## Nolc1 (Nucleolar and coiled-body phosphoprotein 1) in Mus musculus (entries 1 to 245 of 490)

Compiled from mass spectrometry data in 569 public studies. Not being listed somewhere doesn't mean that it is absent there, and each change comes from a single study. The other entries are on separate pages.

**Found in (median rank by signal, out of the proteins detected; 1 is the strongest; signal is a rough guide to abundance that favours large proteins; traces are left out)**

lymph node T cells: #110 of 7000 (1 study)
CGR8 cells: #130 of 6000 (1 study)
lung tumor-derived cells: #94 of 1800 (1 study)
ML-1 cells: #180 of 7000 (1 study)
Hoxb8-FL cells: #120 of 2600 (1 study)
B16-F10 cells: #220 of 7400 (1 study)
lung adenocarcinoma cells: #210 of 5500 (1 study)
MH22a cells: #230 of 6300 (1 study)
colon epithelium (Mus musculus with Citrobacter rodentium): #240 of 6300 (1 study)
hepatoma cells: #330 of 8600 (1 study)
induced regulatory T cells: #220 of 3800 (1 study)
IMG microglial cells: #330 of 7700 (2 studies, 240 to 420)
LLC cells: #290 of 5500 (1 study)
blood progenitor cells: #390 of 8300 (1 study)
muscle stem cells: #370 of 6900 (1 study)
Pfa1 cells: #300 of 4100 (1 study)
kidney medullary cells: #310 of 4200 (1 study)
mIMCD-3 cells: #340 of 5100 (2 studies, 220 to 460)
preCFU-E bone marrow progenitors: #350 of 4400 (1 study)
BMA3.1A7 cells: #400 of 5500 (1 study)
Neuro-2a cells: #450 of 6900 (3 studies, 350 to 460)
E0771 cells: #430 of 6000 (1 study)
Pfa1 embryonic fibroblasts: #240 of 1900 (1 study)
naive CD8+ T cells: #400 of 4700 (2 studies, 380 to 430)
CD8+ T cells: #480 of 6500 (15 studies, middle half 300 to 920)
KPK cells: #360 of 3700 (1 study)
activated B cells: #560 of 7800 (2 studies, 300 to 820)
primary myoblasts: #460 of 5000 (2 studies, 340 to 580)
Th17 cells: #440 of 4600 (2 studies, 82 to 800)
activated splenocytes: #470 of 5000 (1 study)
embryonic stem cells: #470 of 5000 (24 studies, middle half 320 to 630)
pluripotent stem cells: #560 of 7000 (1 study)
J774A.1 cells: #540 of 5900 (1 study)
skin fibroblasts: #520 of 5400 (1 study)
Th2 cells: #600 of 7200 (2 studies, 520 to 680)
spinal cord stem cell cultures: #500 of 4900 (1 study)
MEF cells: #520 of 5100 (1 study)
gastruloids: #510 of 5000 (1 study)
BV-2 cells: #570 of 6000 (5 studies, 96 to 1000)
blastocyst: #480 of 4200 (5 studies, 340 to 1000)
CT26 cells: #340 of 2100 (1 study)
neuroblastoma tumor: #680 of 8200 (2 studies, 360 to 1000)
Y1 cells: #440 of 3400 (1 study)
N9 microglia: #620 of 6300 (1 study)
Ba/F3 cells: #550 of 4900 (3 studies, 270 to 800)
RIL-175 cells: #340 of 1900 (1 study)
AML12 cells: #510 of 4100 (3 studies, 170 to 720)
cytotoxic T cells: #660 of 6600 (5 studies, 420 to 760)
pancreatic cancer cells: #690 of 7100 (1 study)
CLU177 cells: #530 of 4100 (1 study)
GT1-7 cells: #540 of 4200 (1 study)
preMegE bone marrow progenitors: #540 of 4200 (1 study)
immortalized bone marrow-derived macrophages: #560 of 4400 (5 studies, 430 to 810)
B16 cells: #640 of 5600 (1 study)
posterior presomitic mesoderm: #740 of 7400 (1 study)
B cells: #670 of 6000 (3 studies, 320 to 1400)
fibroblasts: #700 of 6400 (2 studies, 420 to 990)
8-cell embryo: #560 of 3900 (2 studies, 490 to 620)
orthotopic ovarian tumor: #270 of 930 (1 study)
RAW264.7 cells (Mus musculus with Streptococcus suis): #480 of 2800 (1 study)
LM3 cells: #700 of 5800 (1 study)
intestinal organoids: #550 of 3600 (2 studies, 500 to 600)
Hoxb8 progenitor cells: #640 of 4800 (1 study)
T cells: #660 of 5100 (4 studies, 420 to 920)
RAW264.7 cells: #660 of 4900 (5 studies, 420 to 720)
morula: #460 of 2400 (4 studies, 300 to 1000)
spinal cord neural stem cells: #700 of 5400 (1 study)
sublingual gland: #600 of 3900 (1 study)
colon crypt stem cells: #380 of 1600 (1 study)
MutuDC cells: #770 of 6400 (1 study)
anterior presomitic mesoderm: #840 of 7500 (1 study)
LSK hematopoietic stem and progenitor cells: #380 of 1500 (1 study)
NIH-3T3 cells: #680 of 4900 (7 studies, 340 to 1200)
somites: #850 of 7500 (1 study)
NSC-34 cells: #780 of 6300 (1 study)
T-cell blasts: #640 of 4100 (1 study)
gastric epithelial cells: #660 of 4400 (1 study)
head: #770 of 5800 (1 study)
muscle satellite cells: #530 of 2700 (1 study)
neocortex: #740 of 5100 (1 study)
activated T cells: #500 of 2300 (1 study)
embryo head: #900 of 7400 (1 study)
PMJ2-R cells: #200 of 370 (1 study)
cancer-associated fibroblasts: #780 of 5500 (1 study)
immortalized macrophages: #620 of 3400 (2 studies, 400 to 840)
neural stem cells: #670 of 4000 (3 studies, 520 to 1300)
embryonic fibroblasts: #750 of 5000 (23 studies, middle half 530 to 1500)
pelvis: #830 of 6100 (1 study)
spermatogonia: #820 of 5900 (2 studies, 510 to 1100)
AML cells: #800 of 5600 (1 study)
femur: #850 of 6200 (1 study)
cortical cultures: #360 of 1100 (1 study)
CD4+ T cells: #850 of 6100 (9 studies, middle half 730 to 1100)
hepatocytes: #790 of 5300 (4 studies, 290 to 1100)
colon absorptive progenitor cells: #450 of 1600 (1 study)
osteoclasts: #660 of 3400 (1 study)
fetal liver HSPCs: #690 of 3800 (1 study)
lineage-negative bone marrow cells: #730 of 4000 (1 study)
oocytes: #690 of 3600 (4 studies, 380 to 2200)
mast cells: #940 of 6600 (1 study)
mini-oocytes: #910 of 6000 (1 study)
colon epithelial cells: #810 of 4700 (5 studies, 390 to 1400)
hematopoietic stem cells: #460 of 1500 (3 studies, 410 to 590)
natural killer cells: #810 of 4600 (1 study)
C2C12 cells: #940 of 6100 (2 studies, 800 to 1100)
cerebral microvessels: #630 of 2300 (1 study)
marginal zone B cells: #920 of 4900 (1 study)
KP-1 cells: #800 of 3600 (1 study)
splenic marginal zone B cells: #930 of 4900 (1 study)
tenocytes: #1000 of 6200 (1 study)
intestine: #1200 of 7600 (3 studies, 640 to 1600)
pancreatic epithelial cells: #980 of 5400 (1 study)
colon enterocytes: #520 of 1500 (1 study)
paw skin: #1100 of 6900 (2 studies, 550 to 1700)
small cell lung cancer cells: #1000 of 5700 (1 study)
mammary tumor cells: #710 of 2800 (2 studies, 680 to 750)
forearm bone: #1100 of 6400 (1 study)
bone marrow monocytes: #890 of 4100 (1 study)
pancreas: #1200 of 7400 (2 studies, 1100 to 1300)
hematopoietic progenitor cells: #1100 of 6600 (1 study)
Renca cells: #430 of 920 (1 study)
spleen B cells: #1100 of 5900 (2 studies, 940 to 1300)
MC3T3 cells: #310 of 480 (1 study)
spleen: #1200 of 6600 (11 studies, middle half 880 to 1800)
intestinal crypts: #920 of 3800 (2 studies, 880 to 950)
spermatocytes: #1300 of 7000 (1 study)
inhibitory forebrain neurons: #930 of 3800 (1 study)
EpH4 cells: #640 of 1800 (1 study)
Hepa 1-6 cells: #1200 of 6100 (2 studies, 990 to 1400)
submandibular gland: #950 of 3900 (1 study)
astrocytes: #1300 of 6800 (2 studies, 1100 to 1400)
embryo: #1200 of 5400 (2 studies, 680 to 1700)
forebrain excitatory neurons: #1100 of 4700 (1 study)
MIN6 cells: #1500 of 8300 (1 study)
cortical projection neurons: #620 of 1400 (1 study)
naive CD4+ T cells: #920 of 3100 (1 study)
thymus: #1500 of 7900 (2 studies, 640 to 2300)
pre-B cells: #920 of 3000 (2 studies, 740 to 1100)
dentate gyrus granule cell layer: #1000 of 3700 (1 study)
jejunum: #1400 of 6700 (2 studies, 1200 to 1600)
nucleus pulposus: #1100 of 4300 (1 study)
bEnd.3 cells: #1300 of 5300 (2 studies, 1200 to 1300)
calvaria: #1200 of 4600 (1 study)
spinal cord macrophages: #1600 of 8400 (1 study)
Paneth cells (Mus musculus with Salmonella enterica): #1200 of 4600 (1 study)
macrophages: #1300 of 5500 (2 studies, 1100 to 1600)
colon secretory progenitor cells: #600 of 1100 (1 study)
small intestine epithelium: #1200 of 4200 (2 studies, 1100 to 1300)
primary neurons: #1700 of 9200 (1 study)
Paneth cells: #1200 of 4600 (1 study)
cortical neurons: #1400 of 6000 (5 studies, 990 to 2900)
liver sinusoidal endothelial cells: #1500 of 6500 (1 study)
ovary: #1600 of 6900 (2 studies, 1200 to 1900)
glomerulus: #1200 of 4200 (3 studies, 1100 to 2100)
late 2-cell embryo: #1400 of 5200 (2 studies, 1200 to 1500)
intestinal epithelial cells: #1600 of 7300 (1 study)
cardiac outflow tract: #1500 of 6200 (1 study)
bone marrow pro/pre-B cells: #1300 of 4200 (1 study)
forebrain: #1700 of 7600 (1 study)
lung tumor: #1400 of 5000 (2 studies, 1200 to 1700)
bone marrow inflammatory monocytes: #1700 of 6700 (1 study)
spleen T cells: #1200 of 3300 (1 study)
NCU10K cells: #1200 of 3600 (1 study)
bone marrow: #1600 of 6200 (3 studies, 1400 to 3000)
peritoneal exudate cells: #1400 of 4700 (1 study)
pancreatic islets: #1600 of 5900 (5 studies, 1200 to 2300)
neural retina: #1700 of 6200 (2 studies, 1600 to 1800)
lens: #1200 of 3100 (2 studies, 760 to 1600)
microglia: #1700 of 6300 (7 studies, 250 to 2100)
skin: #1600 of 5400 (2 studies, 1500 to 1700)
hippocampal CA pyramidal cell layer: #1400 of 3800 (1 study)
podocytes: #1700 of 5500 (2 studies, 1500 to 1800)
round spermatids: #1800 of 6100 (2 studies, 1400 to 2200)
stomach: #2000 of 7700 (3 studies, 2000 to 2800)
cortical GFP-negative cells: #1700 of 4700 (1 study)
liver: #1800 of 5100 (70 studies, middle half 1300 to 2400)
retina: #1400 of 3400 (8 studies, middle half 1200 to 1700)
testis: #2000 of 6600 (6 studies, 1600 to 2800)
bone marrow-derived macrophages: #1900 of 5600 (10 studies, middle half 1800 to 2100)
lung neutrophils: #1600 of 3800 (1 study)
iKras PDAC cells: #1800 of 5100 (1 study)
full-grown oocytes: #1400 of 3200 (2 studies, 1400 to 1500)
blood myeloid cells: #2000 of 6000 (1 study)
C2C12 myotubes: #1600 of 3800 (3 studies, 970 to 1700)
glomeruli: #2600 of 9700 (1 study)
3T3-L1 adipocytes: #1400 of 3000 (1 study)
brain endothelial cells: #1900 of 4900 (4 studies, 1600 to 3200)
lung fibroblasts: #2300 of 7100 (1 study)
bone marrow neutrophils: #1600 of 3400 (1 study)
late 1-cell embryo: #2000 of 5200 (2 studies, 1900 to 2100)
thalamus: #2600 of 8800 (1 study)
colon: #2200 of 6100 (6 studies, 1400 to 2700)
γδT17 cells: #2200 of 6100 (1 study)
glomerular endothelial cells: #1800 of 4000 (1 study)
cerebellum: #2200 of 6000 (6 studies, 1500 to 3800)
cortex: #2400 of 6700 (1 study)
splenic red pulp macrophages: #2300 of 6400 (1 study)
embryonic cerebral cortex: #2300 of 6200 (2 studies, 1300 to 3300)
diaphragm: #2300 of 6100 (1 study)
lung: #2300 of 6300 (13 studies, middle half 2000 to 3700)
mesangial cells: #1700 of 3500 (1 study)
MII oocytes: #2100 of 5200 (2 studies, 2000 to 2300)
back skin: #1800 of 3600 (1 study)
large intestine: #2500 of 7300 (1 study)
alveolar type 2 cells: #1800 of 3700 (1 study)
brain: #2300 of 6100 (23 studies, middle half 1800 to 3000)
dorsal root ganglion: #2800 of 8800 (2 studies, 2700 to 2900)
kidney glomerulus: #2800 of 8800 (1 study)
aorta: #2000 of 4200 (2 studies, 1900 to 2000)
blood basophils: #1800 of 3700 (1 study)
midbrain: #2200 of 5100 (1 study)
muscle: #1800 of 3500 (2 studies, 1600 to 2100)
gonadal adipose tissue: #2500 of 6400 (1 study)
skeletal muscle: #2100 of 4600 (5 studies, 1700 to 4000)
kidney tubules: #2500 of 6100 (2 studies, 2000 to 2900)
prefrontal cortex: #2400 of 5600 (4 studies, 2000 to 4200)
hypothalamus: #2500 of 6200 (6 studies, 1500 to 3300)
MPC3 cells: #1600 of 2500 (1 study)
brown adipose tissue: #2200 of 4700 (6 studies, 1100 to 3000)
kidney: #2500 of 6000 (13 studies, middle half 2100 to 3500)
cerebral cortex: #2300 of 5000 (7 studies, 530 to 3100)
medial prefrontal cortex: #1600 of 2400 (1 study)
gonadal white adipocytes: #2900 of 7600 (1 study)
adipose tissue: #2700 of 6500 (1 study)
muscle-tendon junction: #1900 of 3400 (1 study)
hippocampus: #2300 of 4900 (18 studies, middle half 2000 to 2900)
bone marrow-derived dendritic cells: #1700 of 2600 (1 study)
peritoneal macrophages: #2800 of 6800 (1 study)
striatum: #2700 of 6100 (6 studies, 1200 to 3900)
aortic root: #1700 of 2400 (1 study)
subcutaneous white adipose tissue: #3000 of 7100 (2 studies, 2800 to 3100)
peritoneal mast cells: #2400 of 4700 (1 study)
ileum: #2800 of 6100 (1 study)
tendon: #2200 of 3600 (1 study)
proximal colon: #2800 of 5900 (1 study)
small intestine: #2800 of 6000 (2 studies, 1300 to 4400)
distal colon: #2800 of 6000 (1 study)
thoracic aorta: #3300 of 7900 (1 study)
cortical astrocytes: #3000 of 6500 (1 study)
visceral adipose tissue: #3000 of 6300 (2 studies, 1500 to 4500)
epididymal white adipose tissue: #2900 of 6200 (3 studies, 2800 to 4500)
cardiomyocytes: #2900 of 5800 (2 studies, 2400 to 3400)
soleus muscle: #2600 of 4500 (2 studies, 2500 to 2700)
forepaw: #2300 of 3500 (1 study)
ventral tegmental area: #2200 of 3200 (1 study)